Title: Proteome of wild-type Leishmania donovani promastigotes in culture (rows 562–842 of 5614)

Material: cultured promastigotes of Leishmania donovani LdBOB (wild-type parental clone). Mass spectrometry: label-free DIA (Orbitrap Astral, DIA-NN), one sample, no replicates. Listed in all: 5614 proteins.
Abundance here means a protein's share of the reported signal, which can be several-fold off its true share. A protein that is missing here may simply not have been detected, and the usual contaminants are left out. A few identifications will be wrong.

rank,gene,name,amount (%)
562,CGC21_9230,Hypothetical_protein_conserved,0.032
563,fh,fumarate hydratase,0.032
564,CGC20_13345,Integral membrane protein,0.032
565,LDBPK_050380,"Microtubule-associated protein, putative",0.032
566,CGC21_6415,Lysine decarboxylase family protein,0.032
567,CGC21_33925,Cilia- and flagella-associated protein 20,0.032
568,LDBPK_354490,"Mitochondrial phosphate transporter, putative",0.032
569,CGC20_34915,Serine/threonine-protein phosphatase,0.031
570,CGC21_18470,Calmodulin-like protein containing EF hand domain,0.031
571,CGC20_26280,Hypothetical_protein_conserved,0.031
572,CGC21_16700,Glycerophosphoryl diester phosphodiesterase family protein,0.031
573,CGC21_33555,Uncharacterized protein,0.031
574,CGC20_7995,Hypothetical_protein_conserved,0.031
575,CGC21_0710,Cytochrome P450 family protein,0.031
576,Pa,Proteasome subunit alpha type,0.03
577,CGC20_5300,"Cytochrome c oxidase subunit V, putative",0.03
578,CGC20_27600,Ribosome assembly factor mrt4,0.03
579,LDBPK_271580,MEX67-like NTF2-like domain-containing protein,0.03
580,CGC20_28120,Cysteine synthase,0.03
581,CGC21_22760,Eukaryotic initiation factor 4E family protein,0.03
582,CGC21_34250,Uncharacterized protein,0.03
583,CGC21_7325,Uncharacterized protein,0.03
584,CGC20_9060,Methionine aminopeptidase,0.03
585,CGC20_4165,Peptidyl-prolyl cis-trans isomerase,0.03
586,LDBPK_252450,"AGC family serine/threonine kinase, putative",0.03
587,LDBPK_231680,"2Fe-2S iron-sulfur cluster binding domain containing protein, putative",0.03
588,CGC21_13420,RNA helicase,0.03
589,CGC21_27690,D-lactate dehydrogenase (cytochrome),0.03
590,LDBPK_050970,3-mercaptopyruvate sulfurtransferase,0.03
591,CGC21_25095,Dihydroorotate dehydrogenase (fumarate),0.03
592,CGC21_35415,pyridoxal kinase,0.029
593,CGC20_29140,non-specific serine/threonine protein kinase,0.029
594,EIF6,Eukaryotic translation initiation factor 6,0.029
595,CGC21_32880,Uncharacterized protein,0.029
596,CGC21_23360,RNA recognition motif family protein,0.029
597,CGC20_37080,Hypothetical_protein_conserved,0.029
598,CGC20_24015,Proteasome subunit beta,0.029
599,CGC20_38830,HIT domain family protein,0.029
600,CGC20_23020,DNA polymerase,0.029
601,LDBPK_272020,"RNA-binding protein, putative",0.029
602,CGC20_37930,ER membrane protein complex subunit 2,0.029
603,CGC21_2140,"WD domain, G-beta repeat family protein",0.029
604,CGC20_32750,Serine-threonine kinase receptor-associated protein,0.029
605,LDBPK_120350,"3'-nucleotidase/nuclease, putative",0.029
606,LDBPK_030670,"DEAD/DEAH box helicase/Type III restriction enzyme, res subunit, putative",0.029
607,LDBPK_251010,"Dynein heavy chain, putative",0.029
608,CGC21_13525,Glyceraldehyde-3-phosphate dehydrogenase,0.029
609,CGC20_6045,Mago nashi family protein,0.029
610,CGC20_16440,NADH-cytochrome b5 reductase,0.029
611,CGC20_38160,"Glutathione S-transferase, N-terminal domain family protein",0.029
612,LDBPK_140990,"Immunodominant antigen, putative",0.028
613,LDBPK_341880,Ubiquitin-like protein,0.028
614,CGC21_28935,"Inosine-adenosine-guanosine-nucleoside hydrolase, putative",0.028
615,LDBPK_150170,"Protein phosphatase 2C, putative",0.028
616,CGC21_19115,peptidylprolyl isomerase,0.028
617,CGC21_11690,Emp24/gp25L/p24 family/GOLD protein,0.028
618,CGC21_28645,Dynamin central region family protein,0.028
619,LDBPK_251920,"Not1 N-terminal domain, CCR4-Not complex component family protein",0.028
620,LDBPK_300170,"2-hydroxy-3-oxopropionate reductase, putative",0.028
621,CGC20_36695,Glycosyl transferases group 1 family protein,0.028
622,CGC21_18120,NADH:flavin oxidoreductase / NADH oxidase family protein,0.028
623,CGC21_5135,tyrosine--tRNA ligase,0.028
624,CGC21_5510,Delta-12 fatty acid desaturase,0.028
625,CGC20_3340,"Cytochrome c oxidase VIII (COX VIII), putative",0.028
626,CGC21_28665,Aminopeptidase,0.028
627,CGC20_23920,26S proteasome subunit P45 family protein,0.028
628,LDBPK_181220,"Prolyl-tRNA synthetase, putative",0.028
629,CGC20_31925,"Transmembrane protein, putative",0.028
630,CGC21_34430,V-type proton ATPase subunit H,0.028
631,CGC20_26820,Prefoldin subunit 4,0.028
632,LDBPK_130770,C3H1-type domain-containing protein,0.028
633,CGC20_12000,"Translation factor sui1, putative",0.028
634,CGC20_30685,inorganic diphosphatase,0.027
635,CGC20_24780,non-specific serine/threonine protein kinase,0.027
636,CGC21_2755,Uncharacterized protein,0.027
637,LDBPK_210880,CCR4-NOT transcription complex subunit 1,0.027
638,CGC20_10615,Peptidase M20/M25/M40 family protein,0.027
639,CGC21_17635,mannose-1-phosphate guanylyltransferase,0.027
640,CGC20_27410,"26S protease regulatory subunit, putative",0.027
641,CGC21_17025,Coronin,0.027
642,CGC20_9245,"Mitogen-activated protein kinase kinase kinase, putative",0.027
643,CGC21_14130,Uncharacterized protein,0.027
644,LDBPK_150090,"ATP-dependent protease ATPase subunit HslU1, putative",0.027
645,LDBPK_120255,cysteine--tRNA ligase,0.027
646,CGC21_22615,"Glycoprotein 96-92, putative",0.027
647,LDBPK_301170,"RNA-binding protein, putative",0.027
648,CGC20_9115,DNA-directed RNA polymerase subunit,0.027
649,CGC21_28205,"Carnitine/choline acetyltransferase, putative",0.027
650,CGC20_29870,Leucine carboxyl methyltransferase 1,0.027
651,CGC20_19800,NTF2-related export protein,0.027
652,CGC21_24795,Coatomer subunit delta,0.027
653,LDBPK_351470,Hypothetical_protein_conserved,0.027
654,CGC21_25295,Phosphotransferase enzyme family protein,0.027
655,CGC21_27255,ER membrane protein complex subunit 1,0.027
656,CGC20_20610,Nucleolar protein family a member-like protein,0.027
657,CGC21_0900,ATPase ASNA1 homolog,0.027
658,CGC21_20070,Uncharacterized protein,0.027
659,CGC20_5765,Hypothetical_protein_conserved,0.027
660,LDBPK_110600,methylcrotonoyl-CoA carboxylase,0.026
661,iunh,Inosine-uridine preferring nucleoside hydrolase,0.026
662,LDBPK_210610,Dihydrolipoamide acetyltransferaselike protein,0.026
663,CGC21_6560,"60S ribosomal protein L12, putative",0.026
664,LDBPK_130560,"Lectin, putative",0.026
665,CGC21_24150,Bifunctional dihydrofolate reductase-thymidylate synthase,0.026
666,CGC21_6055,"Zinc finger protein family member, putative",0.026
667,CGC21_25455,"CS domain containing protein, putative",0.026
668,LDBPK_170330,Histone H2A,0.026
669,CGC21_31255,Ribokinase,0.026
670,LDBPK_241860,"RNA binding protein, putative",0.026
671,LDBPK_161170,Tyrosyl or methionyl-tRNA synthetase-like protein,0.026
672,CGC21_26920,DNA topoisomerase I,0.026
673,LDBPK_241840,Inhibitor of cysteine peptidase,0.026
674,CGC20_9500,Adenylate kinase family protein,0.026
675,LDBPK_350970,"Cell cycle sequence binding phosphoprotein (RBP33), putative",0.026
676,LDBPK_272430,Pre-mRNA-processing factor 19,0.026
677,LDBPK_020280,"Soluble NSF attachment protein, SNAP family protein",0.026
678,CGC20_9750,Coatomer subunit beta',0.026
679,LDBPK_321130,Sm protein G,0.026
680,CGC21_27370,"Cell differentiation family, Rcd1-like protein",0.026
681,CGC20_32510,Hypothetical_protein_conserved,0.026
682,LDBPK_354990,Uncharacterized protein,0.026
683,CGC20_23225,"Small ubiquitin protein, putative",0.026
684,CGC20_32770,Hypothetical_protein_conserved,0.026
685,CGC21_12925,CorA-like Mg2+ transporter family protein,0.026
686,LDBPK_330340,"ATP-binding cassette protein subfamily F, member 3, putative",0.026
687,CGC21_15625,Rab-GTPase-TBC domain family protein,0.025
688,CGC20_25530,Ankyrin repeats (3 copies) family protein,0.025
689,LDBPK_311850,Amino acid permease,0.025
690,CGC20_39495,"Tubulin-specific chaperone, putative",0.025
691,CGC21_36985,tRNA(Phe) 7-[(3-amino-3-carboxypropyl)-4-demethylwyosine(37)-N(4)]-methyltransferase,0.025
692,LDBPK_100740,HEAT repeat family protein,0.025
693,CGC20_29610,"Elongation factor G, mitochondrial",0.025
694,CGC21_18195,Arginine N-methyltransferase-like protein,0.025
695,LDBPK_353030,"Chaperone protein DNAj, putative",0.025
696,LDBPK_365620,"NADH dehydrogenase, putative",0.025
697,CGC21_9085,Translation initiation factor eIF3 subunit family protein,0.025
698,LDBPK_352380,Uncharacterized protein,0.025
699,CGC21_6000,Hypothetical_protein_conserved,0.025
700,LDBPK_071180,Peptidyl-prolyl cis-trans isomerase,0.025
701,CGC21_19190,ABC transporter family protein,0.025
702,CGC20_33585,Profilin,0.025
703,CGC21_13000,"N-acetyltransferase subunit Nat1, putative",0.025
704,LDBPK_250420,"Translation initiation factor SUI1, putative",0.025
705,LDBPK_191460,Cysteine peptidase A (CBA),0.025
706,LDBPK_344140,Coatomer subunit alpha,0.025
707,CGC21_3115,"Rab7 GTP binding protein, putative",0.025
708,LDBPK_320220,"Histone chaperone Rttp106-like, putative",0.025
709,LDBPK_110820,Hypothetical_protein_conserved,0.025
710,CGC20_33515,19S proteasome non-atpase subunit 8,0.025
711,CGC20_28790,Choline transporter-like protein,0.025
712,CGC20_20075,"Deoxyuridine triphosphatase, putative",0.025
713,LDBPK_313210,"Phosphoglycan beta 1,3 galactosyltransferase 5",0.025
714,CGC21_3080,UTP--glucose-1-phosphate uridylyltransferase,0.024
715,CGC20_33575,Ras family protein,0.024
716,CGC21_31825,60S ribosomal export protein NMD3,0.024
717,LDBPK_081010,Uncharacterized protein,0.024
718,LDBPK_366950,Hypothetical_protein_conserved,0.024
719,CGC20_22680,Insulinase (Peptidase M16) family protein,0.024
720,LDBPK_271970,"Ribonucleoside-diphosphate reductase small chain, putative",0.024
721,CGC20_29620,"Cdc2-related kinase 3, putative",0.024
722,LDBPK_261680,sphingolipid 4-desaturase,0.024
723,Sec13,Sec13,0.024
724,CGC20_18100,Actin interacting protein-like protein,0.024
725,LDBPK_220020,BAG domain-containing protein,0.024
726,CGC21_32090,"3-hydroxyacyl-CoA dehydrogenase, NAD binding domain family protein",0.024
727,LDBPK_282820,Coatomer subunit gamma,0.024
728,LDBPK_020340,"Proteasome regulatory non-ATPase subunit 6, putative",0.024
729,LDBPK_343140,"D-Tyr-tRNA(Tyr) deacylase, putative",0.024
730,CGC20_2495,adenylate kinase,0.024
731,CGC20_30540,Ribosomal protein L7Ae/L30e/S12e/Gadd45 family protein,0.024
732,ASL,Adenylosuccinate lyase,0.024
733,CGC21_3405,"60S ribosomal protein L7, putative",0.024
734,LDBPK_332880,Eukaryotic translation initiation factor 5B,0.024
735,CGC21_35240,Amastin surface glycofamily protein,0.024
736,CGC21_37185,Transcription elongation factor-like protein,0.024
737,CGC21_11680,Amidohydrolase family protein,0.024
738,LDBPK_342430,"Acyl-CoA binding protein, putative",0.024
739,CGC21_37190,Hypothetical_protein_conserved,0.024
740,APx,"Cytochrome c peroxidase, mitochondrial",0.024
741,LDBPK_171350,RNA cytidine acetyltransferase,0.024
742,CGC21_34030,"phosphoglucomutase (alpha-D-glucose-1,6-bisphosphate-dependent)",0.024
743,LDBPK_200980,Acireductone dioxygenase,0.024
744,GMPR,GMP reductase,0.023
745,CGC20_10745,60S ribosome subunit biogenesis protein NIP7 homolog,0.023
746,CGC21_14095,NIPSNAP family protein,0.023
747,CGC21_7765,"Chaperone protein DNAj, putative",0.023
748,LDBPK_220007,Transcription factor-like protein,0.023
749,CGC20_16145,peptidylprolyl isomerase,0.023
750,LDBPK_231980,Nucleoside_2-deoxyribosyltransferase_putative/Pfa m:PF05014,0.023
751,CGC21_26915,Beta-Casp domain family protein,0.023
752,LDBPK_030260,FYVE-type domain-containing protein,0.023
753,CGC20_27175,Electron transfer flavoprotein subunit beta,0.023
754,CGC20_16925,"Ran-binding protein 1, putative",0.023
755,LDBPK_291730,Transmembrane 9 superfamily member,0.023
756,LDBPK_365160,Methylthioribose-1-phosphate isomerase,0.023
757,LDBPK_260600,Uncharacterized protein,0.023
758,LDBPK_321430,G5-interacting protein,0.023
759,CGC21_25100,Uncharacterized protein,0.023
760,CGC20_10240,UDP-glucose 4-epimerase,0.023
761,LDBPK_230380,V-type proton ATPase subunit G,0.023
762,CGC21_15445,"CCR4-NOT transcription complex subunit 10, putative",0.023
763,CGC21_18265,Histidine phosphatase (Branch 1) family protein,0.023
764,CGC21_17865,Beta-eliminating lyase family protein,0.023
765,CGC21_2310,Uncharacterized protein,0.023
766,CGC20_0355,Histone H4,0.023
767,CGC21_10710,Iron/zinc transporter protein-like protein,0.023
768,CGC21_19465,Kinesin-like protein,0.023
769,LDBPK_354030,"4E-interacting protein, putative",0.023
770,LDBPK_351220,ARMET C-terminal domain-containing protein,0.023
771,LDBPK_250680,"Epsin, putative",0.023
772,LDBPK_341360,"NLI-interacting factor, putative",0.023
773,CGC21_31560,Aminopeptidase,0.023
774,LDBPK_100420,"Folate/biopterin transporter, putative",0.023
775,LDBPK_331130,Hypothetical_protein_conserved,0.023
776,CGC21_27250,Alpha/beta hydrolase family protein,0.023
777,CGC20_1975,Uracil phosphoribosyltransferase,0.022
778,LDBPK_365010,"Paraflagellar rod component, putative",0.022
779,CGC21_25590,"Importin beta-1 subunit, putative",0.022
780,CGC21_27405,"Cyclic nucleotide-binding domain containing protein, putative",0.022
781,LDBPK_300090,Chromatin target of PRMT1 protein C-terminal domain-containing protein,0.022
782,LDBPK_313080,"Acetyl-CoA carboxylase, putative",0.022
783,CGC21_6605,Short chain dehydrogenase family protein,0.022
784,LDBPK_292470,aspartyl aminopeptidase,0.022
785,LDBPK_170300,Cystathionine beta-synthase,0.022
786,LDBPK_150720,Hypothetical_protein_conserved,0.022
787,CGC20_9250,"Associated kinase of Tb14-3-3, putative",0.022
788,LDBPK_110410,Ribosome biogenesis protein BOP1 homolog,0.022
789,CGC21_16415,Leucine Rich repeat family protein,0.022
790,CGC21_12000,"C-5 sterol desaturase, putative",0.022
791,CGC20_10475,Nucleolar GTP-binding protein 1,0.022
792,LDBPK_190020,Uncharacterized protein,0.022
793,LDBPK_344070,"FHA domain/BRCA1 C Terminus (BRCT) domain/twin BRCT domain containing protein, putative",0.022
794,CGC21_25450,Antimony resistance marker of 58 kDa,0.022
795,LDBPK_251600,Mitochondrial RNA binding complex 1 subunit,0.022
796,CGC20_1595,"Uncharacterized protein family (UPF0172), putative",0.022
797,CGC20_13215,"Proteasome regulatory non-ATP-ase subunit 2, putative",0.022
798,LDBPK_010480,Uncharacterized protein,0.022
799,CGC20_6030,"ATP synthase, Delta/Epsilon chain, beta-sandwich domain family protein",0.021
800,LDBPK_290020,FACT complex subunit,0.021
801,CGC21_13735,Acetyltransferase (GNAT) family protein,0.021
802,CGC21_35205,Protein kinase domain family protein,0.021
803,LDBPK_301440,"N-acyl-L-amino acid amidohydrolase, putative",0.021
804,LDBPK_352080,Calcium_motive_p-type_ATPase_putative/GeneDB:LmjF.35.2080,0.021
805,LDBPK_130260,"N-acetyltransferase subunit ARD1, putative",0.021
806,CGC21_38870,Cytochrome c oxidase subunit I,0.021
807,CGC20_11060,Ergosterol biosynthesis ERG4/ERG24 family protein,0.021
808,CGC20_2230,Hypothetical_protein_conserved,0.021
809,CGC21_31435,Ribosome production factor 2 homolog,0.021
810,LDBPK_342390,Kinesin,0.021
811,CGC20_0630,ATP synthase subunit D family protein,0.021
812,CGC20_35570,Hypothetical_protein_conserved,0.021
813,CGC20_34215,"Pumilio/PUF RNA binding protein 7, putative",0.021
814,LDBPK_261790,HEAT repeat-containing protein 1,0.021
815,CGC21_16450,Fatty acyl-CoA reductase,0.021
816,LDBPK_261950,"Mitotubule-associated protein Gb4, putative",0.021
817,CGC20_29745,Proteasome subunit beta,0.021
818,LDBPK_310200,"Nucleolar protein, putative",0.021
819,LDBPK_221230,Protein MAK16 homolog,0.021
820,CGC20_19475,"2-methoxy-6-polyprenyl-1,4-benzoquinol methylase, mitochondrial",0.021
821,LDBPK_312450,"WD domain, G-beta repeat family protein",0.021
822,CGC20_34320,DnaJ C terminal domain family protein,0.021
823,LDBPK_060260,"5'-3' exonuclease, putative",0.021
824,LDBPK_353730,"Ribulose-phosphate 3-epimerase, putative",0.021
825,LDBPK_261040,RRM domain-containing protein,0.021
826,CGC20_8490,Hypothetical_protein_conserved,0.021
827,CGC20_18375,"Cytochrome c oxidase subunit 10, putative",0.021
828,CGC21_37795,Short chain dehydrogenase family protein,0.021
829,CGC20_13495,Electron transfer flavoprotein subunit alpha,0.021
830,CGC21_36400,Phosphoglycerate kinase,0.02
831,LDBPK_291000,"LETM1 and EF-hand domain-containing protein 1, putative",0.02
832,LDBPK_210550,"DnaJ protein, putative",0.02
833,CGC21_15755,Glycosomal membrane like protein,0.02
834,CGC20_10490,Ras family protein,0.02
835,LDBPK_251900,Uncharacterized protein,0.02
836,LDBPK_354870,"BRCA1 C Terminus (BRCT) domain containing protein, putative",0.02
837,CGC21_4925,Phosphoribulokinase/uridine kinase domain-containing protein,0.02
838,CGC20_33995,"RNA polymerase-like protein, putative",0.02
839,CGC20_24965,Rab GDP dissociation inhibitor,0.02
840,CGC21_17820,Sidoreflexin,0.02
841,LDBPK_362040,Inosine-guanosine transporter,0.02
842,LDBPK_110470,"Pumilio-repeat, RNA-binding protein, putative",0.02